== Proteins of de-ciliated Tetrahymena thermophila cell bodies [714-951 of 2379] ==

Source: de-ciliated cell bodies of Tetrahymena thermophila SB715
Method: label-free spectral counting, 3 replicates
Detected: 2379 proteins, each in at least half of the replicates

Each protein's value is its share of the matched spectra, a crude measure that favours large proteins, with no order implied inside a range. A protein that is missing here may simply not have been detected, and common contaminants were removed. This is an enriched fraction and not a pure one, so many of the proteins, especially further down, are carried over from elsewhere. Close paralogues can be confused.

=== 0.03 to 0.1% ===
{"Id": "AARSD1", "Protein": ""}
{"Id": "AK1-1", "Protein": ""}
{"Id": "APA2", "Protein": ""}
{"Id": "APRT1", "Protein": ""}
{"Id": "ARF1", "Protein": ""}
{"Id": "ARPC2", "Protein": ""}
{"Id": "BBC78", "Protein": ""}
{"Id": "CAGE2", "Protein": ""}
{"Id": "CEN4", "Protein": ""}
{"Id": "CET1", "Protein": ""}
{"Id": "CFAP36-2", "Protein": ""}
{"Id": "CHD3", "Protein": ""}
{"Id": "CMT2", "Protein": ""}
{"Id": "COPS2", "Protein": ""}
{"Id": "COPS6", "Protein": ""}
{"Id": "CTH115", "Protein": ""}
{"Id": "CTH52", "Protein": ""}
{"Id": "CTH99", "Protein": ""}
{"Id": "DESI1", "Protein": ""}
{"Id": "DOP1", "Protein": ""}
{"Id": "DRH14", "Protein": ""}
{"Id": "DRH44", "Protein": ""}
{"Id": "DUF3228", "Protein": ""}
{"Id": "GRL3", "Protein": ""}
{"Id": "GST54", "Protein": ""}
{"Id": "HECTfamily", "Protein": ""}
{"Id": "HMB1", "Protein": ""}
{"Id": "KHD1", "Protein": ""}
{"Id": "MCM5", "Protein": ""}
{"Id": "MRNC28", "Protein": ""}
{"Id": "MXR3", "Protein": ""}
{"Id": "NCB1", "Protein": ""}
{"Id": "NMD2", "Protein": ""}
{"Id": "PACF2", "Protein": ""}
{"Id": "PARP2", "Protein": ""}
{"Id": "PARP6", "Protein": ""}
{"Id": "PFDN4/6", "Protein": ""}
{"Id": "PFDN5", "Protein": ""}
{"Id": "PPI11", "Protein": ""}
{"Id": "PPI16", "Protein": ""}
{"Id": "PSMB2", "Protein": ""}
{"Id": "PSMB3", "Protein": ""}
{"Id": "PSMB5", "Protein": ""}
{"Id": "PSMD14-1", "Protein": ""}
{"Id": "PSMD7", "Protein": ""}
{"Id": "RAB1B", "Protein": ""}
{"Id": "RPB5", "Protein": ""}
{"Id": "RPS10", "Protein": ""}
{"Id": "RPS3", "Protein": ""}
{"Id": "RPS5", "Protein": ""}
{"Id": "RPS9", "Protein": ""}
{"Id": "RPT2", "Protein": ""}
{"Id": "RPT3", "Protein": ""}
{"Id": "RRM47", "Protein": ""}
{"Id": "SBP1", "Protein": ""}
{"Id": "SEC141", "Protein": ""}
{"Id": "SOD1/3", "Protein": ""}
{"Id": "TRM2", "Protein": ""}
{"Id": "TTHERM_000050608", "Protein": "C3H1-type domain-containing protein"}
{"Id": "TTHERM_00006220", "Protein": "HVA22/TB2/DP1 family protein"}
{"Id": "TTHERM_000113219", "Protein": "F-actin-capping protein subunit alpha barbed-end actin filament capping"}
{"Id": "TTHERM_000133669", "Protein": "2-methoxy-6-polyprenyl-1,4-benzoquinol methylase, mitochondrial (EC 2.1.1.201) (Ubiquinone biosynthesis methyltransferase COQ5)\" methylation"}
{"Id": "TTHERM_000148715", "Protein": "JAB1/Mov34/MPN/PAD-1 ubiquitin protease"}
{"Id": "TTHERM_000218829", "Protein": "Saccharopine dehydrogenase"}
{"Id": "TTHERM_00030200", "Protein": "Dioxygenase domain protein"}
{"Id": "TTHERM_000334620", "Protein": "Uncharacterized protein"}
{"Id": "TTHERM_00039210", "Protein": "Vesicle-fusing ATPase (EC 3.6.4.6) protein transport"}
{"Id": "TTHERM_00041590", "Protein": "Glutathione S-transferase, carboxy-terminal domain protein\" glutathione metabolic process"}
{"Id": "TTHERM_000528460", "Protein": "Tim10/DDP family zinc finger protein"}
{"Id": "TTHERM_00056000", "Protein": "Uncharacterized protein"}
{"Id": "TTHERM_00059150", "Protein": "Methyltransferase domain protein methylation"}
{"Id": "TTHERM_00059380", "Protein": "Phosphomannomutase (EC 5.4.2.8) GDP-mannose biosynthetic process"}
{"Id": "TTHERM_000666223", "Protein": "Nucleolar protein 10 pseudouridine synthesis"}
{"Id": "TTHERM_000691779", "Protein": "Glutaredoxin-like protein"}
{"Id": "TTHERM_00069320", "Protein": "3',5'-cyclic-nucleotide phosphodiesterase\" signal transduction"}
{"Id": "TTHERM_000784329", "Protein": "FAD/FMN-binding family oxidoreductase"}
{"Id": "TTHERM_00079090", "Protein": "IBR domain protein"}
{"Id": "TTHERM_00079200", "Protein": "Oxidoreductase (Short-chain dehydrogenase family)"}
{"Id": "TTHERM_00082240", "Protein": "WD repeat protein"}
{"Id": "TTHERM_000899549", "Protein": "Uncharacterized protein"}
{"Id": "TTHERM_00091490", "Protein": "Tetratricopeptide repeat protein"}
{"Id": "TTHERM_00105560", "Protein": "Inorganic diphosphatase (EC 3.6.1.1) phosphate-containing compound metabolic process"}
{"Id": "TTHERM_00118620", "Protein": "Methyltransferase domain protein methylation"}
{"Id": "TTHERM_00122160", "Protein": "Beta-tubulin folding cofactor D positive regulation of GTPase activity"}
{"Id": "TTHERM_00127100", "Protein": "Uncharacterized protein"}
{"Id": "TTHERM_00151190", "Protein": "E3 ubiquitin-protein ligase MYCBP2, putative"}
{"Id": "TTHERM_00155580", "Protein": "Adaptin amine-terminal region family protein intracellular protein transport"}
{"Id": "TTHERM_00161260", "Protein": "V-type proton ATPase subunit H"}
{"Id": "TTHERM_001663099", "Protein": "Kinase domain protein"}
{"Id": "TTHERM_00171630", "Protein": "Riboflavin kinase (EC 2.7.1.26) FMN biosynthetic process"}
{"Id": "TTHERM_00185490", "Protein": "Transmembrane protein, putative"}
{"Id": "TTHERM_00185740", "Protein": "Histidine phosphatase family (Branch protein 1)"}
{"Id": "TTHERM_00191860", "Protein": "Diphthamide synthase (EC 6.3.1.14) (Diphthamide synthetase) (Diphthine--ammonia ligase)"}
{"Id": "TTHERM_00193910", "Protein": "NADH dehydrogenase [ubiquinone] flavoprotein 1, mitochondrial (EC 7.1.1.2)"}
{"Id": "TTHERM_00194510", "Protein": "BolA-like protein"}
{"Id": "TTHERM_00196350", "Protein": "PCI-domain protein"}
{"Id": "TTHERM_00205170", "Protein": "Transport system kinase"}
{"Id": "TTHERM_00221019", "Protein": "Aurora kinase (EC 2.7.11.1)"}
{"Id": "TTHERM_00239150", "Protein": "Carbon-nitrogen family hydrolase nitrogen compound metabolic process"}
{"Id": "TTHERM_00239380", "Protein": "Zinc-binding dehydrogenase family oxidoreductase"}
{"Id": "TTHERM_00268280", "Protein": "Antibiotic biosynthesis monooxygenase family protein"}
{"Id": "TTHERM_00279880", "Protein": "AdoMet-dependent proline di-methyltransferase N-terminal protein amino acid methylation"}
{"Id": "TTHERM_00285290", "Protein": "Ubiquitin-conjugating enzyme E2"}
{"Id": "TTHERM_00285620", "Protein": "NAC domain protein"}
{"Id": "TTHERM_00295170", "Protein": "Thioredoxin-dependent peroxide reductase"}
{"Id": "TTHERM_00297200", "Protein": "Kinesin-like protein microtubule-based movement"}
{"Id": "TTHERM_00300360", "Protein": "Insulysin, insulin-degrading enzyme"}
{"Id": "TTHERM_00316050", "Protein": "MIF4G domain protein"}
{"Id": "TTHERM_00317210", "Protein": "Hydroxymethylbilane synthase (EC 2.5.1.61) porphyrin-containing compound biosynthetic process"}
{"Id": "TTHERM_00325590", "Protein": "Enoyl-CoA hydratase/delta3,5-delta2,4-dienoyl-CoA isomerase"}
{"Id": "TTHERM_00332160", "Protein": "Thioredoxin domain protein"}
{"Id": "TTHERM_00349120", "Protein": "AMP-binding enzyme family protein"}
{"Id": "TTHERM_00355270", "Protein": "Fumarylacetoacetate hydrolase family protein"}
{"Id": "TTHERM_00355520", "Protein": "Copper homeostasis protein cutC homolog copper ion homeostasis"}
{"Id": "TTHERM_00377310", "Protein": "Calcium/calmodulin-dependent kinase"}
{"Id": "TTHERM_00384710", "Protein": "2,3-bisphosphoglycerate-in-dependent phosphoglycerate mutase, putative"}
{"Id": "TTHERM_00388370", "Protein": "Oxygen-in-dependent coproporphyrinogen III family protein, putative"}
{"Id": "TTHERM_00392660", "Protein": "Eukaryotic translation initiation factor 4E"}
{"Id": "TTHERM_00408840", "Protein": "OsmC family protein"}
{"Id": "TTHERM_00437600", "Protein": "Succinate--CoA ligase"}
{"Id": "TTHERM_00445900", "Protein": "Cystatin domain protein"}
{"Id": "TTHERM_00445940", "Protein": "Adenosine/AMP deaminase"}
{"Id": "TTHERM_00448660", "Protein": "Kinase domain protein"}
{"Id": "TTHERM_00455490", "Protein": "Haloacid dehalogenase-like hydrolase family protein"}
{"Id": "TTHERM_00463230", "Protein": "Uncharacterized protein"}
{"Id": "TTHERM_00463890", "Protein": "Kazal-type proteinase inhibitor 1"}
{"Id": "TTHERM_00473050", "Protein": "Flavin containing family amine oxidase"}
{"Id": "TTHERM_00481270", "Protein": "AMMECR-like protein"}
{"Id": "TTHERM_00492310", "Protein": "CHORD protein"}
{"Id": "TTHERM_00497630", "Protein": "GYF domain protein"}
{"Id": "TTHERM_00522250", "Protein": "Uncharacterized protein"}
{"Id": "TTHERM_00535500", "Protein": "DnaJ domain protein"}
{"Id": "TTHERM_00535780", "Protein": "tRNA(Phe) (4-demethylwyosine(37)-C(7)) aminocarboxypropyltransferase (EC 2.5.1.114) methylation"}
{"Id": "TTHERM_00535810", "Protein": "Ubiquitin carboxyl-terminal hydrolase (EC 3.4.19.12) protein deubiquitination"}
{"Id": "TTHERM_00538810", "Protein": "E2 ubiquitin-conjugating enzyme (EC 2.3.2.23)"}
{"Id": "TTHERM_00540330", "Protein": "Acyl-CoA dehydrogenase family protein"}
{"Id": "TTHERM_00545860", "Protein": "Clathrin adapter protein AP-1, mu subunit\" intracellular protein transport"}
{"Id": "TTHERM_00561170", "Protein": "Acyl-CoA synthetase family (AMP-forming)/AMP-acid ligase family protein"}
{"Id": "TTHERM_00576920", "Protein": "TFIIS central domain-containing protein \"transcription, DNA-templated"}
{"Id": "TTHERM_00579020", "Protein": "Saposin-like type B, region 1 protein"}
{"Id": "TTHERM_00592690", "Protein": "Acyl-CoA-binding protein"}
{"Id": "TTHERM_00594110", "Protein": "Dienelactone hydrolase family protein"}
{"Id": "TTHERM_00621310", "Protein": "Uncharacterized protein"}
{"Id": "TTHERM_00624710", "Protein": "EF hand protein"}
{"Id": "TTHERM_00624830", "Protein": "Guanylate kinase (EC 2.7.4.8)"}
{"Id": "TTHERM_00641120", "Protein": "PCI-domain protein"}
{"Id": "TTHERM_00649420", "Protein": "Translation initiation factor IF-3"}
{"Id": "TTHERM_00653790", "Protein": "von willebrand factor type A domain protein"}
{"Id": "TTHERM_00656080", "Protein": "Nucleotidyl transferase family protein biosynthetic process"}
{"Id": "TTHERM_00661740", "Protein": "Uncharacterized protein"}
{"Id": "TTHERM_00666570", "Protein": "1,4-alpha-glucan branching enzyme (EC 2.4.1.18)\" glycogen biosynthetic process"}
{"Id": "TTHERM_00670209", "Protein": "Aminoacyl-tRNA hydrolase (EC 3.1.1.29)"}
{"Id": "TTHERM_00670400", "Protein": "Amine-terminal acetyltransferase complex ARD1 subunit-like protein"}
{"Id": "TTHERM_00672230", "Protein": "Kinase domain protein"}
{"Id": "TTHERM_00693060", "Protein": "Enoyl-CoA hydratase/isomerase"}
{"Id": "TTHERM_00752190", "Protein": "Enoyl-CoA hydratase/delta3,5-delta2,4-dienoyl-CoA isomerase"}
{"Id": "TTHERM_00765280", "Protein": "Branched-chain-amino-acid aminotransferase (EC 2.6.1.42) branched-chain amino acid biosynthetic process"}
{"Id": "TTHERM_00766500", "Protein": "Ribosome-recycling factor translation"}
{"Id": "TTHERM_00770760", "Protein": "Importin-beta amine-terminal domain protein intracellular protein transport"}
{"Id": "TTHERM_00770790", "Protein": "Prenyltransferase and squalene oxidase repeat protein"}
{"Id": "TTHERM_00771980", "Protein": "Tetratricopeptide repeat protein"}
{"Id": "TTHERM_00773720", "Protein": "Uncharacterized protein"}
{"Id": "TTHERM_00786970", "Protein": "Peptidase M1 family protein"}
{"Id": "TTHERM_00787070", "Protein": "eIF-2B GDP-GTP exchange factor subunit alpha"}
{"Id": "TTHERM_00790780", "Protein": "Thymidine phosphorylase (TP) (EC 2.4.2.4) (TdRPase) pyrimidine nucleobase metabolic process"}
{"Id": "TTHERM_00823410", "Protein": "Serine/threonine-protein phosphatase"}
{"Id": "TTHERM_00826940", "Protein": "Melanocyte proliferating protein, putative"}
{"Id": "TTHERM_00842530", "Protein": "Signal recognition particle subunit SRP68 (SRP68) SRP-dependent cotranslational protein targeting to membrane"}
{"Id": "TTHERM_00865100", "Protein": "von willebrand factor type A domain protein"}
{"Id": "TTHERM_00877080", "Protein": "Uncharacterized protein"}
{"Id": "TTHERM_00971790", "Protein": "VHS domain-containing protein"}
{"Id": "TTHERM_00975380", "Protein": "Actin"}
{"Id": "TTHERM_01001510", "Protein": "Tetratricopeptide repeat protein"}
{"Id": "TTHERM_01005260", "Protein": "D-beta-hydroxybutyrate dehydrogenase"}
{"Id": "TTHERM_01015860", "Protein": "Uncharacterized protein"}
{"Id": "TTHERM_01015920", "Protein": "Oxidoreductase, short chain dehydrogenase/reductase family protein"}
{"Id": "TTHERM_01019590", "Protein": "Acyl-CoA dehydrogenase"}
{"Id": "TTHERM_01020680", "Protein": "Beta-centractin-like protein"}
{"Id": "TTHERM_01035650", "Protein": "EF-hand pair protein"}
{"Id": "TTHERM_01071490", "Protein": "Serine/Threonine kinase domain protein"}
{"Id": "TTHERM_01084130", "Protein": "66 kDa stress protein"}
{"Id": "TTHERM_01093750", "Protein": "Nuclear movement protein"}
{"Id": "TTHERM_01119470", "Protein": "Translation initiation factor IF-2"}
{"Id": "TTHERM_01142820", "Protein": "Pantothenate kinase coenzyme A biosynthetic process"}
{"Id": "TTHERM_01250050", "Protein": "AMP-binding enzyme family protein"}
{"Id": "TTHERM_01309090", "Protein": "DNA/pantothenate metabolism flavoprotein"}
{"Id": "UBP12�", "Protein": ""}
{"Id": "ULP3", "Protein": ""}
{"Id": "USPfamily-26", "Protein": ""}
{"Id": "VPS29", "Protein": ""}
{"Id": "WRS2", "Protein": ""}
{"Id": "YDJ1�", "Protein": ""}

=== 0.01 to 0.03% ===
{"Id": "APM2", "Protein": ""}
{"Id": "DRH34", "Protein": ""}
{"Id": "ELP3", "Protein": ""}
{"Id": "EMAP5/6-2", "Protein": ""}
{"Id": "GRL5", "Protein": ""}
{"Id": "GST57", "Protein": ""}
{"Id": "IFT74", "Protein": ""}
{"Id": "PPI17", "Protein": ""}
{"Id": "PPI20", "Protein": ""}
{"Id": "RSPH4A/6A-2", "Protein": ""}
{"Id": "TTHERM_000348809", "Protein": "Histidine phosphatase family (Branch protein 1)"}
{"Id": "TTHERM_00046180", "Protein": "Tyrosine/nicotianamine aminotransferase biosynthetic process"}
{"Id": "TTHERM_00049060", "Protein": "Tetratricopeptide repeat protein"}
{"Id": "TTHERM_00058850", "Protein": "Glycine cleavage system H protein glycine decarboxylation via glycine cleavage system"}
{"Id": "TTHERM_00083300", "Protein": "Cullin family protein ubiquitin-dependent protein catabolic process"}
{"Id": "TTHERM_000835349", "Protein": "Ubiquitin family protein"}
{"Id": "TTHERM_00105410", "Protein": "Uncharacterized protein"}
{"Id": "TTHERM_00120830", "Protein": "Uncharacterized protein"}
{"Id": "TTHERM_00187180", "Protein": "Clathrin light chain cell morphogenesis"}
{"Id": "TTHERM_00189430", "Protein": "Hsp90 ATPase activator"}
{"Id": "TTHERM_00283760", "Protein": "Uncharacterized protein"}
{"Id": "TTHERM_00289080", "Protein": "Pyridoxal-dependent decarboxylase domain protein carboxylic acid metabolic process"}
{"Id": "TTHERM_00289220", "Protein": "Thioredoxin family protein"}
{"Id": "TTHERM_00290680", "Protein": "Uncharacterized protein"}
{"Id": "TTHERM_00294670", "Protein": "Uncharacterized protein"}
{"Id": "TTHERM_00297199", "Protein": "Serine/Threonine kinase family protein"}
{"Id": "TTHERM_00327100", "Protein": "Serine/Threonine kinase domain protein"}
{"Id": "TTHERM_00391440", "Protein": "Thiamine pyrophosphokinase (EC 2.7.6.2) thiamine diphosphate biosynthetic process"}
{"Id": "TTHERM_00426260", "Protein": "Uncharacterized protein"}
{"Id": "TTHERM_00471960", "Protein": "ATPase ASNA1 homolog (EC 3.6.-.-) (Arsenical pump-driving ATPase homolog) (Arsenite-stimulated ATPase) protein insertion into ER membrane"}
{"Id": "TTHERM_00516300", "Protein": "Kinase domain protein"}
{"Id": "TTHERM_00530550", "Protein": "eIF-2B GDP-GTP exchange factor subunit epsilon"}
{"Id": "TTHERM_00534010", "Protein": "Zinc finger C-x8-C-x5-C-x3-H type protein"}
{"Id": "TTHERM_00535190", "Protein": "Serine/Threonine kinase domain protein"}
{"Id": "TTHERM_00693200", "Protein": "Uncharacterized protein"}
{"Id": "TTHERM_00773410", "Protein": "Hsp90 ATPase activator, amine-terminal protein"}
{"Id": "TTHERM_00804750", "Protein": "Serine/threonine-protein phosphatase (EC 3.1.3.16) calcineurin-mediated signaling"}
{"Id": "TTHERM_00849320", "Protein": "ADP-ribosylation factor(Arf)/Arf-like (Arl) small GTPase family protein intracellular protein transport"}
{"Id": "TTHERM_00931950", "Protein": "Translation initiation factor 2B subunit, eIF-2B alpha/beta/delta family protein"}
{"Id": "TTHERM_01013330", "Protein": "S-phase kinase-associated protein 1A ubiquitin-dependent protein catabolic process"}
{"Id": "TTHERM_01079270", "Protein": "Kinase domain protein, putative"}
{"Id": "TTHERM_01092490", "Protein": "Kinase domain protein"}
{"Id": "TTHERM_01093510", "Protein": "Scd6-like-Sm domain protein"}
{"Id": "TTHERM_01253340", "Protein": "Tetratricopeptide repeat protein"}
{"Id": "VPS26", "Protein": ""}
{"Id": "XRN3", "Protein": ""}